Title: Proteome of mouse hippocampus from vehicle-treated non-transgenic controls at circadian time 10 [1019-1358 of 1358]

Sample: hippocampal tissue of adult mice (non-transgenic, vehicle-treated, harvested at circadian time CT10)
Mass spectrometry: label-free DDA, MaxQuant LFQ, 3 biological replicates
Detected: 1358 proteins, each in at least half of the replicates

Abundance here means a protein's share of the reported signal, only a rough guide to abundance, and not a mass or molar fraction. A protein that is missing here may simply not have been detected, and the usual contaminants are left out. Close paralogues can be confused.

symbol	protein id	name	share (ppm)	seen in
Eps15l1	Q60902	Epidermal growth factor receptor substrate 15-like 1	42	3/3
Rps21	Q9CQR2	Small ribosomal subunit protein eS21	42	3/3
Cacybp	Q9CXW3	Calcyclin-binding protein	42	3/3
Hdgfl3/Hdgfl2	Q9JMG7	Hepatoma-derived growth factor-related protein 3	42	3/3
Rps25	P62852	Small ribosomal subunit protein eS25	42	3/3
Fabp3	P11404	Fatty acid-binding protein, heart	42	3/3
Gabra2	P26048	Gamma-aminobutyric acid receptor subunit alpha-2	42	3/3
Cdc37	Q61081	Hsp90 co-chaperone Cdc37	41	3/3
Sri	Q6P069	Sorcin	41	3/3
Naxd	Q9CZ42	ATP-dependent (S)-NAD(P)H-hydrate dehydratase	41	3/3
Shank2	Q80Z38	SH3 and multiple ankyrin repeat domains protein 2	41	3/3
Mpc1	P63030	Mitochondrial pyruvate carrier 1	41	2/3
Tomm40	Q9QYA2	Mitochondrial import receptor subunit TOM40 homolog	41	3/3
Dnm3	Q8BZ98	Dynamin-3	41	3/3
Pck2	Q8BH04	Phosphoenolpyruvate carboxykinase [GTP], mitochondrial	41	3/3
Dhx9	O70133	ATP-dependent RNA helicase A	41	3/3
Cpne4	Q8BLR2	Copine-4	41	3/3
Gng7	Q61016	Guanine nucleotide-binding protein G(I)/G(S)/G(O) subunit gamma-7	41	3/3
Alcam	Q61490	CD166 antigen	41	3/3
Prmt1	Q9JIF0	Protein arginine N-methyltransferase 1	40	3/3
Ppp2r5e	Q61151	Serine/threonine-protein phosphatase 2A 56 kDa regulatory subunit epsilon isoform	40	3/3
Snd1	Q78PY7	Staphylococcal nuclease domain-containing protein 1	40	3/3
Mink1/Map4k4	Q9JM52	Misshapen-like kinase 1	40	3/3
Rps7	P62082	Small ribosomal subunit protein eS7	40	3/3
Psmb2	Q9R1P3	Proteasome subunit beta type-2	40	3/3
Ptpa	P58389	Serine/threonine-protein phosphatase 2A activator	40	3/3
Scp2	P32020	Sterol carrier protein 2	40	3/3
Tollip	Q9QZ06	Toll-interacting protein	39	3/3
Rab5b	P61021	Ras-related protein Rab-5B	39	3/3
Ddx1	Q91VR5	ATP-dependent RNA helicase DDX1	39	3/3
Tomm34	Q9CYG7	Mitochondrial import receptor subunit TOM34	39	3/3
Txnrd1	Q9JMH6	Thioredoxin reductase 1, cytoplasmic	39	3/3
Pak3	Q61036	Serine/threonine-protein kinase PAK 3	39	3/3
Appl1	Q8K3H0	DCC-interacting protein 13-alpha	39	3/3
Agk	Q9ESW4	Acylglycerol kinase, mitochondrial	39	3/3
Gps1	Q99LD4	COP9 signalosome complex subunit 1	39	3/3
Tbca	P48428	Tubulin-specific chaperone A	39	3/3
Lgals1	P16045	Galectin-1	39	3/3
Ppib	P24369	Peptidyl-prolyl cis-trans isomerase B	39	3/3
Rpl10/Rpl10l	Q6ZWV3	Large ribosomal subunit protein uL16	39	3/3
Rad23b	P54728	UV excision repair protein RAD23 homolog B	38	3/3
Cyb5r3	Q9DCN2	NADH-cytochrome b5 reductase 3	38	3/3
Psmd13	Q9WVJ2	26S proteasome non-ATPase regulatory subunit 13	38	3/3
Isoc2a	P85094	Isochorismatase domain-containing protein 2A	38	3/3
Snx1	Q9WV80	Sorting nexin-1	38	3/3
Src	P05480	Proto-oncogene tyrosine-protein kinase Src	38	3/3
Rpl23	P62830	Large ribosomal subunit protein uL14	38	2/3
Arl3	Q9WUL7	ADP-ribosylation factor-like protein 3	38	3/3
Hibadh	Q99L13	3-hydroxyisobutyrate dehydrogenase, mitochondrial	38	3/3
Nrxn1	Q9CS84	Neurexin-1	38	3/3
Ak3	Q9WTP7	GTP:AMP phosphotransferase AK3, mitochondrial	37	3/3
Frrs1l	B1AXV0	DOMON domain-containing protein FRRS1L	37	3/3
Stam	P70297	Signal transducing adapter molecule 1	37	3/3
Mrpl12	Q9DB15	Large ribosomal subunit protein bL12m	37	3/3
Sdhc	Q9CZB0	Succinate dehydrogenase cytochrome b560 subunit, mitochondrial	37	3/3
Rpn1	Q91YQ5	Dolichyl-diphosphooligosaccharide--protein glycosyltransferase subunit 1	37	3/3
Septin4	P28661	Septin-4	37	3/3
Inpp1	P49442	Inositol polyphosphate 1-phosphatase	37	3/3
Wdr37	Q8CBE3	WD repeat-containing protein 37	36	3/3
Adap1	E9PY16	ArfGAP with dual PH domains 1	36	2/3
Yars1	Q91WQ3	Tyrosine--tRNA ligase, cytoplasmic	36	3/3
Lrp1	Q91ZX7	Prolow-density lipoprotein receptor-related protein 1	36	3/3
Sbf1	Q6ZPE2	Myotubularin-related protein 5	36	3/3
Rab1b	Q9D1G1	Ras-related protein Rab-1B	36	2/3
Gas7	Q60780	Growth arrest-specific protein 7	36	3/3
Nmt1	O70310	Glycylpeptide N-tetradecanoyltransferase 1	36	3/3
Eci1	P42125	Enoyl-CoA delta isomerase 1, mitochondrial	36	3/3
Coq9	Q8K1Z0	Ubiquinone biosynthesis protein COQ9, mitochondrial	35	3/3
Rps16	P14131	Small ribosomal subunit protein uS9	35	3/3
Tbcb	Q9D1E6	Tubulin-folding cofactor B	35	3/3
Rps15a	P62245	Small ribosomal subunit protein uS8	35	2/3
Adam22	Q9R1V6	Disintegrin and metalloproteinase domain-containing protein 22	35	3/3
Vps26b	Q8C0E2	Vacuolar protein sorting-associated protein 26B	35	3/3
Comtd1	Q8BIG7	Catechol O-methyltransferase domain-containing protein 1	35	3/3
Sh3gl1	Q62419	Endophilin-A2	35	3/3
Clip1	Q922J3	CAP-Gly domain-containing linker protein 1	35	3/3
Sgtb	Q8VD33	Small glutamine-rich tetratricopeptide repeat-containing protein beta	35	3/3
Ppt1	O88531	Palmitoyl-protein thioesterase 1	35	3/3
Lingo1	Q9D1T0	Leucine-rich repeat and immunoglobulin-like domain-containing nogo receptor-interacting protein 1	35	3/3
Twf2	Q9Z0P5	Twinfilin-2	34	2/3
Ermn	Q5EBJ4	Ermin	34	2/3
Arl6ip1	Q9JKW0	ADP-ribosylation factor-like protein 6-interacting protein 1	34	3/3
Ptpn11	P35235	Tyrosine-protein phosphatase non-receptor type 11	34	3/3
Coro7	Q9D2V7	Coronin-7	34	3/3
Cbx3	P23198	Chromobox protein homolog 3	34	3/3
Chgb	P16014	Secretogranin-1	34	3/3
Slc7a14	Q8BXR1	Solute carrier family 7 member 14	34	3/3
Ddx17	Q501J6	Probable ATP-dependent RNA helicase DDX17	34	3/3
Ccsap	Q8QZT2	Centriole, cilia and spindle-associated protein	34	3/3
Gmpr	Q9DCZ1	GMP reductase 1	34	3/3
Agap2	Q3UHD9	Arf-GAP with GTPase, ANK repeat and PH domain-containing protein 2	34	3/3
Nap1l1	P28656	Nucleosome assembly protein 1-like 1	33	3/3
Cdipt	Q8VDP6	CDP-diacylglycerol--inositol 3-phosphatidyltransferase	33	3/3
Timm10	P62073	Mitochondrial import inner membrane translocase subunit Tim10	33	3/3
Sec31a	Q3UPL0	Protein transport protein Sec31A	33	3/3
Olfm1	O88998	Noelin	33	3/3
Adk	P55264	Adenosine kinase	33	3/3
Nadk2	Q8C5H8	NAD kinase 2, mitochondrial	33	3/3
Guk1	Q64520	Guanylate kinase	32	3/3
Enah	Q03173	Protein enabled homolog	32	3/3
Grn	P28798	Progranulin	32	3/3
Hp1bp3	Q3TEA8	Heterochromatin protein 1-binding protein 3	32	3/3
Epn2	Q8CHU3	Epsin-2	32	3/3
Rims1	Q99NE5	Regulating synaptic membrane exocytosis protein 1	32	3/3
Pfdn2	O70591	Prefoldin subunit 2	32	3/3
Gsto1	O09131	Glutathione S-transferase omega-1	32	3/3
Acsl6	Q91WC3	Long-chain-fatty-acid--CoA ligase 6	32	3/3
Mtnd1	P03888	NADH-ubiquinone oxidoreductase chain 1	32	3/3
Ndrg1	Q62433	Protein NDRG1	32	3/3
Pls3	Q99K51	Plastin-3	32	3/3
Nckipsd	Q9ESJ4	NCK-interacting protein with SH3 domain	32	3/3
Pcyox1	Q9CQF9	Prenylcysteine oxidase 1	32	3/3
Mapk10/Mapk9	Q61831	Mitogen-activated protein kinase 10	32	3/3
Hyou1	Q9JKR6	Hypoxia up-regulated protein 1	32	3/3
Thop1	Q8C1A5	Thimet oligopeptidase	32	3/3
Homer2	Q9QWW1	Homer protein homolog 2	31	3/3
Numbl	O08919	Numb-like protein	31	3/3
Rabggta	Q9JHK4	Geranylgeranyl transferase type-2 subunit alpha	31	3/3
Them4	Q3UUI3	Acyl-coenzyme A thioesterase THEM4	31	3/3
Sipa1l1	Q8C0T5	Signal-induced proliferation-associated 1-like protein 1	31	2/3
Selenbp1/Selenbp2	P17563	Methanethiol oxidase	31	2/3
Cadm4	Q8R464	Cell adhesion molecule 4	30	3/3
Acsbg1	Q99PU5	Long-chain-fatty-acid--CoA ligase ACSBG1	30	3/3
Aifm1	Q9Z0X1	Apoptosis-inducing factor 1, mitochondrial	30	3/3
Tppp3	Q9CRB6	Tubulin polymerization-promoting protein family member 3	30	3/3
Shisa7	Q8C3Q5	Protein shisa-7	30	3/3
Rps26	P62855	Small ribosomal subunit protein eS26	30	2/3
Rps28	P62858	Small ribosomal subunit protein eS28	30	2/3
Madd	Q80U28	MAP kinase-activating death domain protein	30	3/3
Cbr3	Q8K354	Carbonyl reductase [NADPH] 3	30	2/3
Stxbp5	Q8K400	Syntaxin-binding protein 5	30	3/3
Bcat1	P24288	Branched-chain-amino-acid aminotransferase, cytosolic	30	3/3
Acan	Q61282	Aggrecan core protein	30	3/3
Mat2a	Q3THS6	S-adenosylmethionine synthase isoform type-2	30	3/3
Akt3	Q9WUA6	RAC-gamma serine/threonine-protein kinase	30	3/3
Sparcl1	P70663	SPARC-like protein 1	29	2/3
Mpst	Q99J99	3-mercaptopyruvate sulfurtransferase	29	3/3
Gdap1	O88741	Ganglioside-induced differentiation-associated protein 1	29	3/3
Snx12	O70493	Sorting nexin-12	29	2/3
Unc13a	Q4KUS2	Protein unc-13 homolog A	29	2/3
Ndufs4	Q9CXZ1	NADH dehydrogenase [ubiquinone] iron-sulfur protein 4, mitochondrial	29	2/3
Psph	Q99LS3	Phosphoserine phosphatase	29	3/3
Ppm1a	P49443	Protein phosphatase 1A	28	3/3
Srm	Q64674	Spermidine synthase	28	3/3
Trim28	Q62318	Transcription intermediary factor 1-beta	28	3/3
Aldh1b1	Q9CZS1	Aldehyde dehydrogenase X, mitochondrial	28	3/3
Acsf2	Q8VCW8	Medium-chain acyl-CoA ligase ACSF2, mitochondrial	28	3/3
Mecp2	Q9Z2D6	Methyl-CpG-binding protein 2	28	3/3
Stxbp5l	Q5DQR4	Syntaxin-binding protein 5-like	28	3/3
Erlin2	Q8BFZ9	Erlin-2	28	3/3
Psmc2	P46471	26S proteasome regulatory subunit 7	27	3/3
Plppr4	Q7TME0	Phospholipid phosphatase-related protein type 4	27	3/3
Mob4	Q6PEB6	MOB-like protein phocein	27	2/3
Prkcsh	O08795	Glucosidase 2 subunit beta	27	3/3
Ilf2	Q9CXY6	Interleukin enhancer-binding factor 2	27	2/3
Blvrb	Q923D2	Flavin reductase (NADPH)	27	3/3
Pld3	O35405	5'-3' exonuclease PLD3	27	2/3
Dazap1	Q9JII5	DAZ-associated protein 1	27	2/3
Rpl24	Q8BP67	Large ribosomal subunit protein eL24	27	3/3
Aldh9a1	Q9JLJ2	4-trimethylaminobutyraldehyde dehydrogenase	27	2/3
Hsd17b8	P50171	(3R)-3-hydroxyacyl-CoA dehydrogenase	27	3/3
Cops5	O35864	COP9 signalosome complex subunit 5	27	3/3
Fgf12/Fgf14	P61329	Fibroblast growth factor 12	27	3/3
Cryab	P23927	Alpha-crystallin B chain	27	3/3
H2az2/H2az1	Q3THW5	Histone H2A.V	27	2/3
Mpp3	O88910	MAGUK p55 subfamily member 3	27	3/3
Ndufb3	Q9CQZ6	NADH dehydrogenase [ubiquinone] 1 beta subcomplex subunit 3	26	2/3
Psmd5	Q8BJY1	26S proteasome non-ATPase regulatory subunit 5	26	3/3
Snx4	Q91YJ2	Sorting nexin-4	26	3/3
Gna13	P27601	Guanine nucleotide-binding protein subunit alpha-13	26	3/3
Macf1	Q9QXZ0	Microtubule-actin cross-linking factor 1, isoforms 1/2/3/4	26	3/3
Nrn1	Q8CFV4	Neuritin	26	2/3
Acot1/Acot2	O55137	Acyl-coenzyme A thioesterase 1	26	3/3
Cops7a	Q9CZ04	COP9 signalosome complex subunit 7a	26	3/3
Rapgef2	Q8CHG7	Rap guanine nucleotide exchange factor 2	26	3/3
Ahcyl2	Q68FL4	Putative adenosylhomocysteinase 3	26	3/3
Fabp7	P51880	Fatty acid-binding protein, brain	26	3/3
Rps15	P62843	Small ribosomal subunit protein uS19	26	2/3
Anxa11	P97384	Annexin A11	26	3/3
Mtfr1l	Q9CWE0	Mitochondrial fission regulator 1-like	26	3/3
Slk	O54988	STE20-like serine/threonine-protein kinase	26	3/3
Eif2s3x/Eif2s3y	Q9Z0N1	Eukaryotic translation initiation factor 2 subunit 3, X-linked	26	3/3
Apoa2	P09813	Apolipoprotein A-II	26	2/3
Tpp1	O89023	Tripeptidyl-peptidase 1	25	3/3
Ppp2r5d	Q91V89	Serine/threonine-protein phosphatase 2A 56 kDa regulatory subunit	25	3/3
Tsc22d1/Tsc22d2	P62500	TSC22 domain family protein 1	25	2/3
Psmd14	O35593	26S proteasome non-ATPase regulatory subunit 14	25	3/3
Adss2	P46664	Adenylosuccinate synthetase isozyme 2	25	2/3
Maoa	Q64133	Amine oxidase [flavin-containing] A	25	3/3
Dtd1	Q9DD18	D-aminoacyl-tRNA deacylase 1	24	2/3
Lcmt1	A2RTH5	Leucine carboxyl methyltransferase 1	24	3/3
Gsn	P13020	Gelsolin	24	3/3
Gripap1	Q8VD04	GRIP1-associated protein 1	24	3/3
Serpinb6	Q60854	Serpin B6	24	2/3
Psmc3	O88685	26S proteasome regulatory subunit 6A	24	2/3
Wasl	Q91YD9	Actin nucleation-promoting factor WASL	24	3/3
Cntfr	O88507	Ciliary neurotrophic factor receptor subunit alpha	24	3/3
Nrxn3	Q6P9K9	Neurexin-3	24	3/3
Eprs1	Q8CGC7	Bifunctional glutamate/proline--tRNA ligase	24	3/3
Strn	O55106	Striatin	24	3/3
Paics	Q9DCL9	Bifunctional phosphoribosylaminoimidazole carboxylase/phosphoribosylaminoimidazole succinocarboxamide synthetase	24	2/3
Psmb7	P70195	Proteasome subunit beta type-7	24	3/3
Cask	O70589	Peripheral plasma membrane protein CASK	24	3/3
Dctn3	Q9Z0Y1	Dynactin subunit 3	23	3/3
Fdps	Q920E5	Farnesyl pyrophosphate synthase	23	2/3
Shank3	Q4ACU6	SH3 and multiple ankyrin repeat domains protein 3	23	3/3
Ddx6	P54823	Probable ATP-dependent RNA helicase DDX6	23	3/3
Alad	P10518	Delta-aminolevulinic acid dehydratase	23	3/3
Mthfd1	Q922D8	C-1-tetrahydrofolate synthase, cytoplasmic	23	3/3
Shisa6	Q3UH99	Protein shisa-6	23	3/3
Map6d1	Q14BB9	MAP6 domain-containing protein 1	23	2/3
Prkar1a	Q9DBC7	cAMP-dependent protein kinase type I-alpha regulatory subunit	22	3/3
Erp29	P57759	Endoplasmic reticulum resident protein 29	22	2/3
Psme2	P97372	Proteasome activator complex subunit 2	22	3/3
Pals2	Q9JLB0	Protein PALS2	22	2/3
Cdv3	Q4VAA2	Protein CDV3	22	3/3
Serpina1d/Serpina1b	Q00897	Alpha-1-antitrypsin 1-4	22	2/3
Rpl36a	P83882	Large ribosomal subunit protein eL42	22	3/3
Tmed10	Q9D1D4	Transmembrane emp24 domain-containing protein 10	22	3/3
Decr1	Q9CQ62	2,4-dienoyl-CoA reductase [(3E)-enoyl-CoA-producing], mitochondrial	22	3/3
Btbd17	Q9DB72	BTB/POZ domain-containing protein 17	21	3/3
Usp9x	P70398	Ubiquitin carboxyl-terminal hydrolase 9X	21	3/3
Tmem65	Q4VAE3	Transmembrane protein 65	21	3/3
Mcts1	Q9DB27	Malignant T-cell-amplified sequence 1	21	2/3
Mpi	Q924M7	Mannose-6-phosphate isomerase	21	3/3
Farp1	F8VPU2	FERM, ARHGEF and pleckstrin domain-containing protein 1	21	3/3
Plxna4	Q80UG2	Plexin-A4	21	3/3
Slc38a3	Q9DCP2	Sodium-coupled neutral amino acid transporter 3	21	2/3
Get3	O54984	ATPase GET3	20	2/3
Lypla1	P97823	Acyl-protein thioesterase 1	20	2/3
C2cd2l	Q80X80	Phospholipid transfer protein C2CD2L	20	3/3
Scn2b	Q56A07	Sodium channel regulatory subunit beta-2	20	3/3
Gnas	P63094	Guanine nucleotide-binding protein G(s) subunit alpha isoforms short	20	3/3
Maob	Q8BW75	Amine oxidase [flavin-containing] B	20	3/3
Ahsg	P29699	Alpha-2-HS-glycoprotein	20	2/3
Cops8	Q8VBV7	COP9 signalosome complex subunit 8	20	3/3
Dgkb	Q6NS52	Diacylglycerol kinase beta	20	3/3
Lrrc57	Q9D1G5	Leucine-rich repeat-containing protein 57	20	2/3
Psmd2	Q8VDM4	26S proteasome non-ATPase regulatory subunit 2	19	2/3
Tpd52l2	Q9CYZ2	Tumor protein D54	19	2/3
Flot2	Q60634	Flotillin-2	19	2/3
Pdap1	Q3UHX2	28 kDa heat- and acid-stable phosphoprotein	19	2/3
Clybl	Q8R4N0	Citramalyl-CoA lyase, mitochondrial	19	2/3
Ryr2	E9Q401	Ryanodine receptor 2	19	2/3
Phactr1	Q2M3X8	Phosphatase and actin regulator 1	19	3/3
Usp14	Q9JMA1	Ubiquitin carboxyl-terminal hydrolase 14	19	2/3
Pnp	P23492	Purine nucleoside phosphorylase	18	2/3
Tsr2	Q8C8T8	Pre-rRNA-processing protein TSR2 homolog	18	3/3
Ablim2	Q8BL65	Actin-binding LIM protein 2	18	3/3
C1qb	P14106	Complement C1q subcomponent subunit B	18	3/3
Hsd17b4	P51660	Peroxisomal multifunctional enzyme type 2	18	3/3
Kalrn	A2CG49	Kalirin	18	3/3
Ppp1r2	Q9DCL8	Protein phosphatase inhibitor 2	18	3/3
Aspa	Q8R3P0	Aspartoacylase	18	3/3
Dlgap3	Q6PFD5	Disks large-associated protein 3	18	3/3
Rap1gap	A2ALS5	Rap1 GTPase-activating protein 1	18	3/3
Lrrc7	Q80TE7	Leucine-rich repeat-containing protein 7	18	2/3
Nol3	Q9D1X0	Nucleolar protein 3	18	3/3
L1cam	P11627	Neural cell adhesion molecule L1	18	2/3
Eif3f	Q9DCH4	Eukaryotic translation initiation factor 3 subunit F	18	3/3
Trim3	Q9R1R2	Tripartite motif-containing protein 3	18	3/3
Scg2	Q03517	Secretogranin-2	18	2/3
Marcksl1	P28667	MARCKS-related protein	17	2/3
Mccc1	Q99MR8	Methylcrotonoyl-CoA carboxylase subunit alpha, mitochondrial	17	2/3
Lrpap1	P55302	Alpha-2-macroglobulin receptor-associated protein	17	2/3
Ube2o	Q6ZPJ3	(E3-independent) E2 ubiquitin-conjugating enzyme UBE2O	17	3/3
C1qc	Q02105	Complement C1q subcomponent subunit C	17	3/3
Hpcal1	P62748	Hippocalcin-like protein 1	17	2/3
Srsf6/Srsf4/Srsf5	Q3TWW8	Serine/arginine-rich splicing factor 6	17	2/3
Grm3	Q9QYS2	Metabotropic glutamate receptor 3	17	2/3
Atcay	Q8BHE3	Caytaxin	17	3/3
Eea1	Q8BL66	Early endosome antigen 1	16	2/3
Rhog	P84096	Rho-related GTP-binding protein RhoG	16	3/3
Eif4a3	Q91VC3	Eukaryotic initiation factor 4A-III	16	2/3
Slc2a1	P17809	Solute carrier family 2, facilitated glucose transporter member 1	16	3/3
Praf2	Q9JIG8	PRA1 family protein 2	16	3/3
Fkbp2	P45878	Peptidyl-prolyl cis-trans isomerase FKBP2	16	2/3
Srgap3	Q812A2	SLIT-ROBO Rho GTPase-activating protein 3	15	2/3
Ces1c/Ces1d/Ces1	P23953	Carboxylesterase 1C	15	3/3
Hnrnpf	Q9Z2X1	Heterogeneous nuclear ribonucleoprotein F	15	3/3
Adgrl1	Q80TR1	Adhesion G protein-coupled receptor L1	15	2/3
Caprin1	Q60865	Caprin-1	15	2/3
Akap7	O55074	A-kinase anchor protein 7 isoform alpha	15	3/3
Cep170	Q6A065	Centrosomal protein of 170 kDa	15	2/3
Rab21	P35282	Ras-related protein Rab-21	15	3/3
Nlgn2	Q69ZK9	Neuroligin-2	14	3/3
Clint1	Q99KN9	Clathrin interactor 1	14	2/3
Actn2	Q9JI91	Alpha-actinin-2	14	3/3
Iqsec2	Q5DU25	IQ motif and SEC7 domain-containing protein 2	14	3/3
Elavl3	Q60900	ELAV-like protein 3	14	3/3
Gaa	P70699	Lysosomal alpha-glucosidase	14	3/3
Capns1	O88456	Calpain small subunit 1	14	2/3
Eipr1	Q8K0G5	EARP and GARP complex-interacting protein 1	14	2/3
Eif3b	Q8JZQ9	Eukaryotic translation initiation factor 3 subunit B	14	3/3
Dync1li2	Q6PDL0	Cytoplasmic dynein 1 light intermediate chain 2	14	3/3
Grpel1	Q99LP6	GrpE protein homolog 1, mitochondrial	14	3/3
Usp7	Q6A4J8	Ubiquitin carboxyl-terminal hydrolase 7	14	2/3
Cab39	Q06138	Calcium-binding protein 39	14	2/3
Ykt6	Q9CQW1	Synaptobrevin homolog YKT6	14	2/3
Dnpep	Q9Z2W0	Aspartyl aminopeptidase	14	3/3
Ssb	P32067	Lupus La protein homolog	13	2/3
Slc4a10/Slc4a8	Q5DTL9	Sodium-driven chloride bicarbonate exchanger	13	3/3
Smpd3	Q9JJY3	Sphingomyelin phosphodiesterase 3	13	3/3
Ppp1r11	Q8K1L5	E3 ubiquitin-protein ligase PPP1R11	13	3/3
Grcc10	O35127	Protein C10	13	2/3
Blvra	Q9CY64	Biliverdin reductase A	13	2/3
Chchd2	Q9D1L0	Coiled-coil-helix-coiled-coil-helix domain-containing protein 2	13	2/3
Ruvbl2	Q9WTM5	RuvB-like 2	12	2/3
Nck2	O55033	Cytoplasmic protein NCK2	12	2/3
Xpo1	Q6P5F9	Exportin-1	12	2/3
Tln1	P26039	Talin-1	12	2/3
Cd9	P40240	CD9 antigen	12	2/3
Acadvl	P50544	Very long-chain specific acyl-CoA dehydrogenase, mitochondrial	12	2/3
Scrn3	Q3TMH2	Secernin-3	12	2/3
Sec23a	Q01405	Protein transport protein Sec23A	12	2/3
Ppp2r5c	Q60996	Serine/threonine-protein phosphatase 2A 56 kDa regulatory subunit gamma isoform	11	2/3
Gad1	P48318	Glutamate decarboxylase 1	11	2/3
Ccar2	Q8VDP4	Cell cycle and apoptosis regulator protein 2	11	2/3
Sh3gl3	J3QQ44	SH3-domain GRB2-like 3	11	3/3
Nif3l1	Q9EQ80	NIF3-like protein 1	11	2/3
Por	P37040	NADPH--cytochrome P450 reductase	11	2/3
Psmc1	P62192	26S proteasome regulatory subunit 4	10	2/3
Rras2	P62071	Ras-related protein R-Ras2	10	2/3
Hgs	Q99LI8	Hepatocyte growth factor-regulated tyrosine kinase substrate	9.7	2/3
Myadm	O35682	Myeloid-associated differentiation marker	9.6	2/3
Uso1	Q9Z1Z0	General vesicular transport factor p115	9.2	2/3
Farsa	Q8C0C7	Phenylalanine--tRNA ligase alpha subunit	9.1	2/3
Eif1ax	Q8BMJ3	Eukaryotic translation initiation factor 1A, X-chromosomal	8.9	2/3
C1qa	P98086	Complement C1q subcomponent subunit A	8.8	2/3
Psmd6	Q99JI4	26S proteasome non-ATPase regulatory subunit 6	8.2	2/3
Pitpnm1	O35954	Membrane-associated phosphatidylinositol transfer protein 1	8.2	2/3
Gstz1	Q9WVL0	Maleylacetoacetate isomerase	8	2/3
Mdp1	Q9D967	Magnesium-dependent phosphatase 1	7.7	2/3
Hdac2/Hdac1	P70288	Histone deacetylase 2	7.6	2/3
Ca1	P13634	Carbonic anhydrase 1	7.3	2/3
Cyria	Q8BHZ0	CYFIP-related Rac1 interactor A	7.2	2/3
Clasp2	Q8BRT1	CLIP-associating protein 2	7.1	2/3
Lrpprc	Q6PB66	Leucine-rich PPR motif-containing protein, mitochondrial	6.8	2/3
Wdr48	Q8BH57	WD repeat-containing protein 48	6.8	2/3
Aldh4a1	Q8CHT0	Delta-1-pyrroline-5-carboxylate dehydrogenase, mitochondrial	6.8	2/3